# ER lumen protein-retaining receptor 3 (KDELR3), Homo sapiens

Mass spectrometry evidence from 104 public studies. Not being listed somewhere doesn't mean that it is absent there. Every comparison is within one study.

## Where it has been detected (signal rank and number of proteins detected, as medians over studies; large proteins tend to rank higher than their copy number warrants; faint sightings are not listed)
• iPSC-derived endothelial cells: no. 870 of 6700 (1 study)
• hepatic stellate cells: no. 1200 of 6400 (1 study)
• articular chondrocytes: no. 1500 of 7200 (1 study)
• dermal fibroblasts: no. 1500 of 5800 (5 studies, 700 to 3500)
• OV231 cells: no. 2200 of 7200 (1 study)
• HFF-1 cells: no. 1800 of 4000 (3 studies, 1100 to 6000)
• IMR-90 cells: no. 2400 of 7500 (1 study)
• DU145 cells: no. 2300 of 6000 (1 study)
• H441 cells: no. 2600 of 7600 (1 study)
• bile duct: no. 2200 of 4600 (1 study)
• liver sinusoidal endothelial cells: no. 2600 of 6800 (1 study)
• cardiac fibroblasts: no. 2000 of 3900 (1 study)
• cultured adipocytes: no. 2500 of 6000 (1 study)
• HFF-1 cells (Homo sapiens with Monkeypox virus): no. 1900 of 3000 (1 study)
• jejunal enterocytes: no. 2700 of 6200 (1 study)
• Calu-3 cells (Homo sapiens with Severe acute respiratory syndrome coronavirus 2): no. 2700 of 5800 (2 studies, 850 to 4500)
• skin fibroblasts: no. 2600 of 5100 (4 studies, 730 to 5700)
• LS174T cells: no. 3100 of 6000 (1 study)
• HFFF-TERT fibroblasts (Homo sapiens with Human betaherpesvirus 5): no. 3600 of 7800 (1 study)
• CaOV3 cells: no. 3000 of 5000 (1 study)
• HFF-1 cells (Homo sapiens with Human betaherpesvirus 5): no. 3100 of 5100 (1 study)
• liver: no. 3100 of 5100 (2 studies, 2500 to 3700)
• intestinal organoid monolayers (Homo sapiens with microbial community): no. 3500 of 6300 (1 study)
• Huh7 cells: no. 4000 of 8200 (3 studies, 3500 to 4900)
• HFFF-TERT fibroblasts (Homo sapiens with Vaccinia virus): no. 3400 of 5800 (1 study)
• KM12 cells: no. 3800 of 6700 (1 study)
• coronary artery endothelial cells: no. 3200 of 4800 (1 study)
• OV81.2 cells: no. 4000 of 7200 (1 study)
• PSN1 cells: no. 4500 of 8900 (1 study)
• myotubes: no. 3300 of 4800 (1 study)
• fibroblasts (Homo sapiens with Human betaherpesvirus 5): no. 3900 of 6900 (1 study)
• BT-549 cells: no. 4000 of 7000 (1 study)
• fibroblasts: no. 3900 of 6800 (5 studies, 780 to 4700)
• HepG2 cells: no. 4400 of 8200 (7 studies, 2100 to 5400)
• HCT116 cells: no. 4300 of 7700 (2 studies, 3400 to 5200)
• HFFF-TERT fibroblasts: no. 3700 of 5700 (1 study)
• MDA-MB-231 cells: no. 4200 of 7300 (3 studies, 4200 to 5700)
• pancreas: no. 4000 of 6400 (1 study)
• BJ-5ta cells: no. 4200 of 6400 (1 study)
• K562 cells: no. 4600 of 7700 (1 study)
• valve interstitial cells: no. 4700 of 7600 (1 study)
• MCF7 cells: no. 4800 of 7900 (2 studies, 4200 to 5300)
• DLD-1 cells: no. 4900 of 8100 (2 studies, 4500 to 5400)
• OVCAR-3 cells: no. 4700 of 7300 (1 study)
• HT-29 cells: no. 5400 of 9400 (2 studies, 5100 to 5700)
• fibroblasts (Homo sapiens with Murine respirovirus): no. 4700 of 7300 (1 study)
• T47D cells: no. 4600 of 6900 (1 study)
• cholangiocytes: no. 4800 of 7500 (1 study)
• HEK293T cells: no. 5400 of 8600 (2 studies, 4600 to 6100)
• ovarian tumor: no. 5500 of 8900 (1 study)
• HT-1080 cells: no. 5500 of 8900 (1 study)
• iPSC-derived macrophages: no. 5700 of 9100 (1 study)
• HFFF-TERT fibroblasts (Homo sapiens with human cytomegalovirus): no. 5100 of 7300 (1 study)
• colorectal tumor: no. 6100 of 10000 (1 study)
• head and neck squamous cell carcinoma tumor: no. 6400 of 9200 (1 study)

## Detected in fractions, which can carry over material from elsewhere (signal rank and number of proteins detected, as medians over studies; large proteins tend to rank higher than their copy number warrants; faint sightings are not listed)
• IMR-90 cells, insoluble fraction: no. 700 of 7300 (1 study)
• foreskin fibroblasts, nucleus: no. 770 of 4500 (1 study)
• fibroblasts, mitochondria-enriched membranes: no. 760 of 3100 (1 study)
• iPSC-derived cardiac fibroblast matrix, decellularized extracellular matrix: no. 1500 of 5700 (1 study)
• IMR-90 cells, soluble fraction: no. 2100 of 7100 (1 study)

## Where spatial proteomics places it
• Golgi apparatus: U2OS cells
• endoplasmic reticulum: MRC-5 cells
• nucleus (UniProt gives endoplasmic reticulum and Golgi): SGBS preadipocytes

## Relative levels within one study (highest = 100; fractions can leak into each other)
• thyroid cancer cells 100, kidney cancer cell lines 79, ovary cancer cell lines 58, skin cancer cell lines 47, down to bone cancer cell lines 20
• HCC1143 cells 100, MDA-MB-157 cells 81, HCC1419 cells 75, BT-20 cells 67, down to T47D cells 30
• hepatic stellate cells 100, liver sinusoidal endothelial cells 35, hepatocytes 6
• G-361 cells 100, RPMI-7951 cells 70, SH-4 cells 42, SK-MEL-3 cells 29, down to SK-MEL-1 cells 11
• iPSC-derived endothelial cells 100, HUVEC 41, induced pluripotent stem cells 4
• SNU-387 cells 100, Huh7 cells 75, HuH-6 cells 66, PLC/PRF/5 cells 61, down to HLF cells 2
• SNU-387 cells 100, Huh7 cells 75, Huh-6 cells 65, PLC/PRF/5 cells 61, down to HLF cells 2

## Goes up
• human 1BR3-hTERT immortalized fibroblasts; 6 Gy irradiation (48 h) vs untreated, in PBRM1 knockout cells: 1.7× (n=2)
• surgically resected breast tissue from patients with triple-negative breast cancer; triple-negative breast tumor vs matched adjacent non-tumor tissue: 2.2× (n=9)
• human Calu-3 lung adenocarcinoma cells; ancestral SARS-CoV-2 (3 days) vs not infected: 1.3× (n=3)
• CT5-3hTERT cancer-associated fibroblast spheroids; luminespib vs DMSO: 1.7× (n=3)
• human GSC456 glioblastoma stem cells; YRDC knockdown vs control knockdown, both in high threonine medium: 1.4× (n=4)
• human Hap1 cells; chloroquine vs untreated: 1.8× (n=2)
• human HT-29 colorectal adenocarcinoma cells; 25 µM mitragynine (24 h) vs DMSO vehicle: 3.4× (n=5)
• human HT-29 colorectal adenocarcinoma cells; 50 µM mitragynine (24 h) vs DMSO vehicle: 3.5× (n=5)
• induced hepatocytes differentiated from human iPSCs in culture vs human induced pluripotent stem cells; induced hepatocytes vs iPSCs, both control: quantified only in iHep control (n=5)
• human iPSC-derived endothelial cells vs human induced pluripotent stem cells; iPSC-derived endothelial cells (day 21) vs undifferentiated iPSCs: 24× (n=3)
• human induced pluripotent stem cells differentiated into keratinocytes in culture; day 17 of differentiation vs day 0: quantified only in Day 17 (n=5)
• human Ff-I01 iPSCs differentiated into hepatocyte-like cells in 2D culture; day 13 of differentiation vs day 0 iPSCs: 2.6× (n=3)
• human Ff-I01 iPSCs differentiated into hepatocyte-like cells in 2D culture; day 17 of differentiation vs day 0 iPSCs: 25× (n=2)
• human Ff-I01 iPSCs differentiated into hepatocyte-like cells in 2D culture; day 21 of differentiation vs day 0 iPSCs: 12× (n=3)
• lysosomes isolated by Lyso-IP from human K562 CRISPRi cells (total lysosomal extract); MYLIP knockdown vs non-targeting control: 1.4× (n=3)
• lysosomes isolated by Lyso-IP from human K562 CRISPRi cells (total lysosomal extract); ATP6V1E1 knockdown vs non-targeting control: 1.8× (n=3)
• human LNCaP cells grown in charcoal-stripped serum medium; 10 nM R1881 vs ethanol vehicle: 4.8× (n=3)
• human MDA-MB-231 breast cancer cells; palbociclib (7 days) vs DMSO, in serum-containing medium: 1.8× (n=2)
• human MDA-MB-231 breast cancer cells; palbociclib (7 days) vs DMSO, serum-free medium for the last 24 h: 1.7× (n=3)
• human RPE1 cells arrested in G1 with palbociclib; palbociclib alone (enlarged) vs palbociclib plus Torin1 for 6 days: 1.8× (n=3)
• human SW1222 colorectal cancer cells; hypoxia vs normoxia, both at pH 6.4: 2.9× (n=3)
• human SW1222 colorectal cancer cells; acidic pH 6.4 vs pH 7.4, both in hypoxia: 2.2× (n=3)

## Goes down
• human Calu-3 cells; SARS-CoV-2 infection (24 h) vs mock: 1.3× (n=3)
• human Calu-3 lung adenocarcinoma cells; ancestral SARS-CoV-2 (7 days) vs UV-inactivated ancestral virus: 1.3× (n=3)
• adipocytes differentiated in culture from stromal vascular fraction cells of human subcutaneous adipose tissue; rosiglitazone vs solvent control: 1.6× (n=7)
• human gingival fibroblasts cultured in vitro; HSV-1 infection 48 h vs 0 h: 1.5× (n=3)
• human HEK293T cells; NDUFS2 knockout vs wild type: 1.5× (n=3)
• human induced pluripotent stem cells 201B7 vs human dermal fibroblasts HDF1388 in culture; iPSC 201B7 vs parental dermal fibroblasts: quantified only in Fibroblasts (n=3)
• human induced pluripotent stem cells differentiated into keratinocytes in culture; passage 0 vs day 17 of differentiation: 2.1× (n=5)
• fresh-frozen tumour tissue from patients with liver or bile duct cancers; hepatocellular carcinoma vs intrahepatic cholangiocarcinoma on normal liver: 6.3× (n=6)
• early-stage non-small cell lung cancer tumours; large cell neuroendocrine carcinoma vs adenocarcinoma: 1.6× (n=10)
• human MCF7 breast cancer cells; long-term estrogen-deprived (LTED) vs parental, both serum-starved and unstimulated: 2.4× (n=3)
• human MCF7 breast cancer cells; tamoxifen-resistant (TAMR) cells with 4-hydroxytamoxifen vs parental cells in normal medium: 3.3× (n=3)
• primary human myotubes differentiated in culture from skeletal muscle myoblasts in serum-free medium; day 10 vs day 1 of differentiation, with IGF1: 2.1× (n=4)
• human PSN1 pancreatic cancer cells; JNJ-64619178 plus indisulam (96 h) vs DMSO: 2.1× (n=8)
• in vitro differentiated human SGBS adipocytes; 10 µM TBBPS vs DMSO (4 days): 2.6× (n=4)
• in vitro differentiated human SGBS adipocytes; 10 µM TCBPS vs DMSO (4 days): 2.7× (n=4)
• in vitro differentiated human SGBS adipocytes; 10 µM TBBPS vs DMSO (8 days): 2.4× (n=4)
• in vitro differentiated human SGBS adipocytes; 10 µM TCBPS vs DMSO (8 days): 1.9× (n=4)
• human UM-Chor1 chordoma cells expressing Cas9; TBXT-inhibiting DARPin D4 vs control DARPin E3_5, both with IGFBP3 knockout: 1.5× (n=3)

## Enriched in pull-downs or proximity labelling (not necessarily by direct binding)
• neutravidin pull-downs of clicked probe-labeled proteins from human epithelial cancer cells; x-alk-IAA probe with UV vs without UV: quantified only in x-alk-IAA UV (n=4)
• anti-FLAG pull-downs from human HaCaT keratinocytes expressing FLAG-tagged dengue virus envelope protein; wild-type envelope pull-down vs control pull-down: quantified only in HaCaT WT E (n=3)
• anti-FLAG pull-downs from human HaCaT keratinocytes expressing FLAG-tagged dengue virus envelope protein; E273T envelope pull-down vs control pull-down: quantified only in HaCaT E273T (n=3)
• anti-FLAG pull-downs from human Huh7 cells expressing FLAG-tagged dengue virus envelope protein; wild-type envelope pull-down vs control pull-down: 13× (n=3)
• anti-FLAG pull-downs from human Huh7 cells expressing FLAG-tagged dengue virus envelope protein; E273T envelope pull-down vs control pull-down: 14× (n=3)
• streptavidin pull-downs of biotinylated proteins from human MRC-5/hTERT lung fibroblasts expressing TurboID fusions; STAT1-TurboID vs TurboID-GFP, both with IFN-α2 for 20 min: 2.5× (n=3)
• biotin-azide Neutravidin pull-downs of photo-crosslinked probe-labelled proteins from human SJSA-1 cells; OB-b3 probe (1 µM) vs null probe (20 µM): quantified only in OB-b3 probe (n=4)

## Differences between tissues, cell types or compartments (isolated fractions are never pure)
• Homo sapiens foreskin fibroblasts; nuclear vs cytoplasmic fraction, mock-infected: 5× higher (n=3)
• Homo sapiens; hepatic stellate cells vs hepatocytes: 17× higher (n=3)
• Homo sapiens; HepG2 cells vs PH5CH hepatocytes: 3.2× higher (n=3)
• Homo sapiens; HUVECs vs iPSCs: 9.4× higher (n=3)
• Homo sapiens; liver sinusoidal endothelial cells vs hepatocytes: 5.7× higher (n=3)